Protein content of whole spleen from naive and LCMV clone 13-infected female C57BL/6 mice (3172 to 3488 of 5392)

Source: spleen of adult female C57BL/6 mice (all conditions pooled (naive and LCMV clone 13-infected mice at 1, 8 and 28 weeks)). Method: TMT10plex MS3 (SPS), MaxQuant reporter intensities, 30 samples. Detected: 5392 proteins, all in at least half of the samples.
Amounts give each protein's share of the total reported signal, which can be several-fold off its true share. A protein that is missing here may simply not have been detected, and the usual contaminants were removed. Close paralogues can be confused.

Rank,Gene name,Name,Share (ppm),Found in
3172,Eif2b4,Translation initiation factor eIF2B subunit delta,20,30/30
3173,Znf22,Zinc finger protein 22,20,30/30
3174,Prss2,Anionic trypsin-2,20,30/30
3175,Abhd6,Monoacylglycerol lipase ABHD6,20,30/30
3176,Ergic2,Endoplasmic reticulum-Golgi intermediate compartment protein 2,20,30/30
3177,Snrpg,Small nuclear ribonucleoprotein G,20,30/30
3178,Rabgap1l,Rab GTPase-activating protein 1-like,20,30/30
3179,Rpf2,Ribosome production factor 2 homolog,20,30/30
3180,Utp18,U3 small nucleolar RNA-associated protein 18 homolog,20,30/30
3181,Slc28a2,Sodium/nucleoside cotransporter 2,20,30/30
3182,Gk,Glycerol kinase,20,30/30
3183,Emg1,Ribosomal RNA small subunit methyltransferase NEP1,20,30/30
3184,Rtn1,Reticulon-1,20,30/30
3185,Plbd2,Putative phospholipase B-like 2,20,30/30
3186,Cox6c,Cytochrome c oxidase subunit 6C,20,30/30
3187,Cactin,Splicing factor Cactin,20,30/30
3188,Cpq,Carboxypeptidase Q,20,30/30
3189,Idi1,Isopentenyl-diphosphate Delta-isomerase 1,20,30/30
3190,Xpot,Exportin-T,20,30/30
3191,Stxbp1,Syntaxin-binding protein 1,20,30/30
3192,Golim4,Golgi integral membrane protein 4,20,30/30
3193,Ear2,Eosinophil cationic protein 2,20,30/30
3194,Gp5,Platelet glycoprotein V,20,30/30
3195,Uap1,UDP-N-acetylhexosamine pyrophosphorylase,20,30/30
3196,Chd8,Chromodomain-helicase-DNA-binding protein 8,20,30/30
3197,Nudcd2,NudC domain-containing protein 2,20,30/30
3198,Tmem35a,Novel acetylcholine receptor chaperone,20,30/30
3199,Gaa,Lysosomal alpha-glucosidase,20,30/30
3200,Esf1,ESF1 homolog,20,30/30
3201,Vps52,Vacuolar protein sorting-associated protein 52 homolog,20,30/30
3202,Gipc1,PDZ domain-containing protein GIPC1,20,30/30
3203,Psmf1,Proteasome inhibitor PI31 subunit,20,30/30
3204,Pigs,GPI-anchor transamidase component PIGS,20,30/30
3205,Rabep1,Rab GTPase-binding effector protein 1,20,30/30
3206,Scamp2,Secretory carrier-associated membrane protein 2,20,30/30
3207,Pde12,"2',5'-phosphodiesterase 12",20,30/30
3208,Sel1l,Protein sel-1 homolog 1,20,30/30
3209,Sdf2l1,Stromal cell-derived factor 2-like protein 1,19,30/30
3210,Slc30a7,Zinc transporter 7,19,30/30
3211,Stk39,STE20/SPS1-related proline-alanine-rich protein kinase,19,30/30
3212,Zbp1,Z-DNA-binding protein 1,19,30/30
3213,Mtmr12,Myotubularin-related protein 12,19,30/30
3214,Tmx4,Thioredoxin-related transmembrane protein 4,19,30/30
3215,Gatad2a,Transcriptional repressor p66 alpha,19,30/30
3216,Ufsp2,Ufm1-specific protease 2,19,30/30
3217,Pold2,DNA polymerase delta subunit 2,19,30/30
3218,Hypk,Huntingtin-interacting protein K,19,20/30
3219,Cd5,T-cell surface glycoprotein CD5,19,30/30
3220,Phf2,Lysine-specific demethylase PHF2,19,30/30
3221,Phyhd1,Phytanoyl-CoA dioxygenase domain-containing protein 1,19,30/30
3222,Retnlg,Resistin-like gamma,19,30/30
3223,Rhot1,Mitochondrial Rho GTPase 1,19,30/30
3224,Ociad1,OCIA domain-containing protein 1,19,30/30
3225,Nelfa,Negative elongation factor A,19,30/30
3226,Stbd1,Starch-binding domain-containing protein 1,19,30/30
3227,Mras,Ras-related protein M-Ras,19,30/30
3228,Irag2,"Inositol 1,4,5-triphosphate receptor associated 2",19,30/30
3229,Vps50,Syndetin,19,30/30
3230,Plpp1,Phospholipid phosphatase 1,19,30/30
3231,Rab3d,Ras-related protein Rab-3D,19,30/30
3232,Atp6v1f,V-type proton ATPase subunit F,19,30/30
3233,Dynlrb1,Dynein light chain roadblock-type 1,19,30/30
3234,Lman2l,VIP36-like protein,19,20/30
3235,Rdh14,Retinol dehydrogenase 14,19,30/30
3236,Flad1,FAD synthase,19,30/30
3237,Atp6v0c,V-type proton ATPase 16 kDa proteolipid subunit c,19,30/30
3238,Dctn3,Dynactin subunit 3,19,30/30
3239,Utp4,U3 small nucleolar RNA-associated protein 4 homolog,19,30/30
3240,Map4k2,Mitogen-activated protein kinase kinase kinase kinase 2,19,30/30
3241,Tax1bp3,Tax1-binding protein 3,19,30/30
3242,Wdr37,WD repeat-containing protein 37,19,30/30
3243,Ncoa5,Nuclear receptor coactivator 5,19,30/30
3244,Tor3a,Torsin-3A,19,20/30
3245,Gna11,Guanine nucleotide-binding protein subunit alpha-11,19,30/30
3246,Hint3,Adenosine 5'-monophosphoramidase HINT3,19,30/30
3247,Mertk,Tyrosine-protein kinase Mer,19,30/30
3248,Mthfd2,"Bifunctional methylenetetrahydrofolate dehydrogenase/cyclohydrolase, mitochondrial",19,30/30
3249,Dnm3,Dynamin-3,19,30/30
3250,Map2k4,Dual specificity mitogen-activated protein kinase kinase 4,19,30/30
3251,Ptpn9,Tyrosine-protein phosphatase non-receptor type 9,19,30/30
3252,Sorl1,Sortilin-related receptor,19,30/30
3253,Kpna2,Importin subunit alpha-1,19,30/30
3254,Hsd17b8,(3R)-3-hydroxyacyl-CoA dehydrogenase,19,30/30
3255,Nelfcd,Negative elongation factor D,19,30/30
3256,Arl2,ADP-ribosylation factor-like protein 2,19,30/30
3257,Rasa4,Ras GTPase-activating protein 4,19,30/30
3258,Atg5,Autophagy protein 5,19,30/30
3259,Ccnk,Cyclin-K,19,30/30
3260,Fcgr4,Low affinity immunoglobulin gamma Fc region receptor III-A,19,30/30
3261,Dis3l2,DIS3-like exonuclease 2,19,30/30
3262,Abcg2,Broad substrate specificity ATP-binding cassette transporter ABCG2,19,30/30
3263,Kdsr,3-ketodihydrosphingosine reductase,19,30/30
3264,Nr3c1,Glucocorticoid receptor,19,30/30
3265,Cyld,Ubiquitin carboxyl-terminal hydrolase CYLD,19,30/30
3266,Ptcd3,Small ribosomal subunit protein mS39,19,30/30
3267,Sugp1,SURP and G-patch domain-containing protein 1,19,30/30
3268,Fam98a,Protein FAM98A,19,30/30
3269,Ctdp1,RNA polymerase II subunit A C-terminal domain phosphatase,19,30/30
3270,Arid4a,AT-rich interactive domain-containing protein 4A,19,30/30
3271,Rabgef1,Rab5 GDP/GTP exchange factor,19,30/30
3272,Qsox1,Sulfhydryl oxidase 1,19,30/30
3273,Rbm4/Rbm4b,RNA-binding protein 4,19,30/30
3274,Dok3,Docking protein 3,19,30/30
3275,Arih2,E3 ubiquitin-protein ligase ARIH2,18,30/30
3276,Src,Proto-oncogene tyrosine-protein kinase Src,18,30/30
3277,Rbm3,RNA-binding protein 3,18,30/30
3278,Lgals8,Galectin-8,18,30/30
3279,Mrps30,Large ribosomal subunit protein mL65,18,30/30
3280,Impdh1,Inosine-5'-monophosphate dehydrogenase 1,18,30/30
3281,Nadk,NAD kinase,18,30/30
3282,Mier1,Mesoderm induction early response protein 1,18,30/30
3283,P4ha1,Prolyl 4-hydroxylase subunit alpha-1,18,30/30
3284,Specc1,Cytospin-B,18,30/30
3285,RtcA,RNA 3'-terminal phosphate cyclase,18,30/30
3286,Hectd3,E3 ubiquitin-protein ligase HECTD3,18,30/30
3287,Ldlrap1,Low density lipoprotein receptor adapter protein 1,18,30/30
3288,Sdad1,Protein SDA1 homolog,18,30/30
3289,Prorsd1,Prolyl-tRNA synthetase associated domain-containing protein 1,18,30/30
3290,Limch1,LIM and calponin homology domains-containing protein 1,18,30/30
3291,Clip2,CAP-Gly domain-containing linker protein 2,18,30/30
3292,Ets1,Protein C-ets-1,18,30/30
3293,Mre11,Double-strand break repair protein MRE11,18,30/30
3294,Sppl2a,Signal peptide peptidase-like 2A,18,30/30
3295,Limd2,LIM domain-containing protein 2,18,30/30
3296,Inpp4b,"Type II inositol 3,4-bisphosphate 4-phosphatase",18,30/30
3297,Nisch,Nischarin,18,30/30
3298,Elp2,Elongator complex protein 2,18,30/30
3299,Exoc6,Exocyst complex component 6,18,30/30
3300,Pip5k1c,Phosphatidylinositol 4-phosphate 5-kinase type-1 gamma,18,30/30
3301,Naalad2,N-acetylated-alpha-linked acidic dipeptidase 2,18,30/30
3302,Ncor1,Nuclear receptor corepressor 1,18,30/30
3303,Septin10,Septin-10,18,30/30
3304,Mpc2,Mitochondrial pyruvate carrier 2,18,20/30
3305,Dapk3,Death-associated protein kinase 3,18,30/30
3306,Pag1,Phosphoprotein associated with glycosphingolipid-enriched microdomains 1,18,30/30
3307,Cep170,Centrosomal protein of 170 kDa,18,30/30
3308,Smarcd1,SWI/SNF-related matrix-associated actin-dependent regulator of chromatin subfamily D member 1,18,30/30
3309,Krt19,"Keratin, type I cytoskeletal 19",18,30/30
3310,Apob,Apolipoprotein B-100,18,30/30
3311,Mrps31,Small ribosomal subunit protein mS31,18,30/30
3312,Gpld1,Phosphatidylinositol-glycan-specific phospholipase D,18,30/30
3313,Sp3,Transcription factor Sp3,18,30/30
3314,Pfdn1,Prefoldin subunit 1,18,20/30
3315,Ambp,Protein AMBP,18,30/30
3316,Itch,E3 ubiquitin-protein ligase Itchy,18,30/30
3317,Syvn1,E3 ubiquitin-protein ligase synoviolin,18,30/30
3318,Pald1,Paladin,18,30/30
3319,Lsm14a,Protein LSM14 homolog A,18,30/30
3320,Kbtbd11,Kelch repeat and BTB domain-containing protein 11,18,30/30
3321,Plekho1,Pleckstrin homology domain-containing family O member 1,18,30/30
3322,Cyth1,Cytohesin-1,18,30/30
3323,Slamf6,SLAM family member 6,18,30/30
3324,Rrs1,Ribosome biogenesis regulatory protein homolog,18,30/30
3325,Mpdu1,Mannose-P-dolichol utilization defect 1 protein,18,30/30
3326,Vps4a,Vacuolar protein sorting-associated protein 4A,18,30/30
3327,Nosip,Nitric oxide synthase-interacting protein,18,30/30
3328,Mbl2,Mannose-binding protein C,18,30/30
3329,Snx30,Sorting nexin-30,18,30/30
3330,Yes1,Tyrosine-protein kinase Yes,18,20/30
3331,Os9,Protein OS-9,18,30/30
3332,A1bg,Alpha-1B-glycoprotein,18,30/30
3333,Ptk2,Focal adhesion kinase 1,18,30/30
3334,Lsm4,U6 snRNA-associated Sm-like protein LSm4,18,30/30
3335,Ctbs,Di-N-acetylchitobiase,18,30/30
3336,Ubp1,Upstream-binding protein 1,17,30/30
3337,Sema4d,Semaphorin-4D,17,30/30
3338,Cdk6,Cyclin-dependent kinase 6,17,30/30
3339,Smndc1,Survival of motor neuron-related-splicing factor 30,17,30/30
3340,Blk,Tyrosine-protein kinase Blk,17,30/30
3341,Gstk1,Glutathione S-transferase kappa 1,17,30/30
3342,Ipo11,Importin-11,17,30/30
3343,Tmem106b,Transmembrane protein 106B,17,30/30
3344,Nfatc2,"Nuclear factor of activated T-cells, cytoplasmic 2",17,30/30
3345,Trappc6b,Trafficking protein particle complex subunit 6B,17,30/30
3346,Ubr1,E3 ubiquitin-protein ligase UBR1,17,30/30
3347,Arid1b,AT-rich interactive domain-containing protein 1B,17,30/30
3348,Rmdn1,Regulator of microtubule dynamics protein 1,17,30/30
3349,Dyrk1a/Dyrk1b,Dual specificity tyrosine-phosphorylation-regulated kinase 1A,17,30/30
3350,Hmgn2,Non-histone chromosomal protein HMG-17,17,20/30
3351,Pecr,Peroxisomal trans-2-enoyl-CoA reductase,17,30/30
3352,Dglucy,"D-glutamate cyclase, mitochondrial",17,30/30
3353,Micu1,"Calcium uptake protein 1, mitochondrial",17,30/30
3354,Sparc,SPARC,17,30/30
3355,Armh3,Armadillo-like helical domain-containing protein 3,17,30/30
3356,Papss2,Bifunctional 3'-phosphoadenosine 5'-phosphosulfate synthase 2,17,30/30
3357,Tppp3,Tubulin polymerization-promoting protein family member 3,17,30/30
3358,Lrrfip2,Leucine-rich repeat flightless-interacting protein 2,17,30/30
3359,Pwp2,Periodic tryptophan protein 2 homolog,17,30/30
3360,Prkcq,Protein kinase C theta type,17,30/30
3361,Rpa3,Replication protein A 14 kDa subunit,17,30/30
3362,Plekhf2,Pleckstrin homology domain-containing family F member 2,17,30/30
3363,Bcl7b/Bcl7a,B-cell CLL/lymphoma 7 protein family member B,17,30/30
3364,Trmt2a,tRNA (uracil-5-)-methyltransferase homolog A,17,30/30
3365,Dcun1d1,DCN1-like protein 1,17,30/30
3366,Edc3,Enhancer of mRNA-decapping protein 3,17,30/30
3367,Aup1,Lipid droplet-regulating VLDL assembly factor AUP1,17,30/30
3368,Rbck1,RanBP-type and C3HC4-type zinc finger-containing protein 1,17,30/30
3369,Ddx3y,ATP-dependent RNA helicase DDX3Y,17,30/30
3370,Snx4,Sorting nexin-4,17,30/30
3371,Tprg1l,Tumor protein p63-regulated gene 1-like protein,17,30/30
3372,Creg1,Protein CREG1,17,26/30
3373,Tspan14,Tetraspanin-14,17,30/30
3374,Dcaf8,DDB1- and CUL4-associated factor 8,17,30/30
3375,Fah,Fumarylacetoacetase,17,30/30
3376,Bdh1,"D-beta-hydroxybutyrate dehydrogenase, mitochondrial",17,30/30
3377,Plscr1,Phospholipid scramblase 1,17,20/30
3378,Usp10,Ubiquitin carboxyl-terminal hydrolase 10,17,30/30
3379,Serpini2,Serpin I2,17,30/30
3380,Ptprcap,Protein tyrosine phosphatase receptor type C-associated protein,17,30/30
3381,Pelp1,"Proline-, glutamic acid- and leucine-rich protein 1",17,30/30
3382,Stk3,Serine/threonine-protein kinase 3,17,30/30
3383,Ppil3,Peptidyl-prolyl cis-trans isomerase-like 3,17,30/30
3384,Ndufaf2,NADH dehydrogenase [ubiquinone] 1 alpha subcomplex assembly factor 2,17,30/30
3385,Arhgef18,Rho guanine nucleotide exchange factor 18,17,30/30
3386,Tmem14c,Transmembrane protein 14C,17,20/30
3387,Gys1,"Glycogen [starch] synthase, muscle",17,30/30
3388,Cela2a,Chymotrypsin-like elastase family member 2A,17,29/30
3389,Rif1,Telomere-associated protein RIF1,17,30/30
3390,Sptlc2,Serine palmitoyltransferase 2,17,30/30
3391,Flnc,Filamin-C,17,30/30
3392,Hsd17b13,17-beta-hydroxysteroid dehydrogenase 13,17,20/30
3393,Scrn3,Secernin-3,17,30/30
3394,Phip,PH-interacting protein,17,30/30
3395,Ppp4r1,Serine/threonine-protein phosphatase 4 regulatory subunit 1,17,30/30
3396,Lsm12,Protein LSM12,17,30/30
3397,Pdgfrb,Platelet-derived growth factor receptor beta,17,30/30
3398,Ces1d,Carboxylesterase 1D,16,20/30
3399,Atp2b4,Plasma membrane calcium-transporting ATPase 4,16,30/30
3400,Bak1,Bcl-2 homologous antagonist/killer,16,30/30
3401,Septin5,Septin-5,16,20/30
3402,Nptn,Neuroplastin,16,30/30
3403,Abcc3,ATP-binding cassette sub-family C member 3,16,30/30
3404,Spin1,Spindlin-1,16,30/30
3405,Heatr5b,HEAT repeat-containing protein 5B,16,30/30
3406,Poglut1,Protein O-glucosyltransferase 1,16,30/30
3407,Supv3l1,"ATP-dependent RNA helicase SUPV3L1, mitochondrial",16,30/30
3408,Srpk1,SRSF protein kinase 1,16,30/30
3409,Cd163,Scavenger receptor cysteine-rich type 1 protein M130,16,30/30
3410,Slc25a22,Mitochondrial glutamate carrier 1,16,30/30
3411,Wdr11,WD repeat-containing protein 11,16,30/30
3412,Erlec1,Endoplasmic reticulum lectin 1,16,30/30
3413,Optn,Optineurin,16,30/30
3414,Tmed3,Transmembrane emp24 domain-containing protein 3,16,30/30
3415,Gabpb2,GA-binding protein subunit beta-2,16,20/30
3416,Golga4,Golgin subfamily A member 4,16,30/30
3417,Dguok,"Deoxyguanosine kinase, mitochondrial",16,30/30
3418,Uhrf1,E3 ubiquitin-protein ligase UHRF1,16,20/30
3419,Nit1,Deaminated glutathione amidase,16,30/30
3420,Mrps11,Small ribosomal subunit protein uS11m,16,30/30
3421,Ntan1,Protein N-terminal asparagine amidohydrolase,16,30/30
3422,Ints4,Integrator complex subunit 4,16,30/30
3423,Akap8l,A-kinase anchor protein 8-like,16,30/30
3424,Dnajc10,DnaJ homolog subfamily C member 10,16,30/30
3425,Inpp5f,Phosphatidylinositide phosphatase SAC2,16,30/30
3426,Scrn2,Secernin-2,16,30/30
3427,Tor1a,Torsin-1A,16,30/30
3428,Rap2c,Ras-related protein Rap-2c,16,30/30
3429,Nol7,U3 small nucleolar RNA-associated protein NOL7,16,30/30
3430,Rabl6,Rab-like protein 6,16,30/30
3431,Trim21,E3 ubiquitin-protein ligase TRIM21,16,30/30
3432,Npnt,Nephronectin,16,30/30
3433,Ugt1a7/Ugt1a9/Ugt1a6/…,UDP-glucuronosyltransferase 1A7,16,30/30
3434,Zbtb8os,Protein archease,16,30/30
3435,Gstz1,Maleylacetoacetate isomerase,16,30/30
3436,Nol11,Nucleolar protein 11,16,30/30
3437,Coro2a,Coronin-2A,16,30/30
3438,Oas1a,2'-5'-oligoadenylate synthase 1A,16,30/30
3439,Tspan9,Tetraspanin-9,16,30/30
3440,Zfand6,AN1-type zinc finger protein 6,16,30/30
3441,Fam76b,Protein FAM76B,16,30/30
3442,Dapk2,Death-associated protein kinase 2,16,30/30
3443,Xpo4,Exportin-4,16,30/30
3444,Tbc1d17,TBC1 domain family member 17,16,30/30
3445,Cdk12,Cyclin-dependent kinase 12,16,30/30
3446,Ly6d,Lymphocyte antigen 6D,16,30/30
3447,Nfu1,"NFU1 iron-sulfur cluster scaffold homolog, mitochondrial",16,30/30
3448,Pdcd5,Programmed cell death protein 5,16,30/30
3449,Tmem205,Transmembrane protein 205,16,30/30
3450,Cdk13,Cyclin-dependent kinase 13,16,30/30
3451,Cebpz,CCAAT/enhancer-binding protein zeta,16,30/30
3452,Abca9,ATP-binding cassette sub-family A member 9,16,30/30
3453,Tubb2b,Tubulin beta-2B chain,15,30/30
3454,Ly6c2,Lymphocyte antigen 6C2,15,30/30
3455,Fcn1,Ficolin-1,15,30/30
3456,Tbc1d2b,TBC1 domain family member 2B,15,30/30
3457,Abat,"4-aminobutyrate aminotransferase, mitochondrial",15,30/30
3458,P01631,Ig kappa chain V-II region 26-10,15,30/30
3459,H2-DMb1,"Class II histocompatibility antigen, M beta 1 chain",15,30/30
3460,Guk1,Guanylate kinase,15,30/30
3461,Ints11,Integrator complex subunit 11,15,30/30
3462,Cdk7,Cyclin-dependent kinase 7,15,30/30
3463,Mrps7,Small ribosomal subunit protein uS7m,15,30/30
3464,Cops7b,COP9 signalosome complex subunit 7b,15,30/30
3465,Maea,E3 ubiquitin-protein transferase MAEA,15,30/30
3466,Rcl1,RNA 3'-terminal phosphate cyclase-like protein,15,30/30
3467,Isca2,"Iron-sulfur cluster assembly 2 homolog, mitochondrial",15,30/30
3468,Uck1,Uridine-cytidine kinase 1,15,30/30
3469,Naa35,"N-alpha-acetyltransferase 35, NatC auxiliary subunit",15,30/30
3470,Arvcf,Splicing regulator ARVCF,15,30/30
3471,Slc33a1,Acetyl-coenzyme A transporter 1,15,30/30
3472,Nexn,Nexilin,15,30/30
3473,Hgsnat,Heparan-alpha-glucosaminide N-acetyltransferase,15,30/30
3474,Srek1,Splicing regulatory glutamine/lysine-rich protein 1,15,30/30
3475,Hbs1l,HBS1-like protein,15,30/30
3476,Oxsm,"3-oxoacyl-[acyl-carrier-protein] synthase, mitochondrial",15,30/30
3477,C1qb,Complement C1q subcomponent subunit B,15,30/30
3478,Tars2,"Threonine--tRNA ligase, mitochondrial",15,30/30
3479,Dpy19l1,Protein C-mannosyl-transferase DPY19L1,15,30/30
3480,Selenoo,"Protein adenylyltransferase SelO, mitochondrial",15,30/30
3481,Mif,Macrophage migration inhibitory factor,15,30/30
3482,Plcg1,"1-phosphatidylinositol 4,5-bisphosphate phosphodiesterase gamma-1",15,30/30
3483,Fndc3a,Fibronectin type-III domain-containing protein 3A,15,30/30
3484,Rfc5,Replication factor C subunit 5,15,30/30
3485,Nlrx1,NLR family member X1,15,30/30
3486,Mdc1,Mediator of DNA damage checkpoint protein 1,15,30/30
3487,Coq9,"Ubiquinone biosynthesis protein COQ9, mitochondrial",15,30/30
3488,Slc43a2,Large neutral amino acids transporter small subunit 4,15,30/30